Phm (Peptidylglycine alpha-hydroxylating monooxygenase) in Drosophila melanogaster

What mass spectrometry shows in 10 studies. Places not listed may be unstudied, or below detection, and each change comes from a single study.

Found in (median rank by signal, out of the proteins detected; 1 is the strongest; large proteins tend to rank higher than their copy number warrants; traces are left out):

male accessory gland | rank 560 of 1500 (1 study)
female reproductive tract | rank 970 of 1700 (1 study)
head | rank 1900 of 5300 (3 studies, 1600 to 3500)
prepupa | rank 2200 of 6900 (1 study)
larva | rank 2000 of 5100 (2 studies, 1600 to 2400)
S2R+ cells | rank 2400 of 4200 (1 study)
testis | rank 3600 of 5700 (1 study)

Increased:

salm knockdown vs wild type — indirect flight muscles of adult Drosophila melanogaster — 3× (n=2)

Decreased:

P. entomophila infection (6 h) vs uninfected — dissected guts of adult male Drosophila melanogaster — 1.6× (n=5)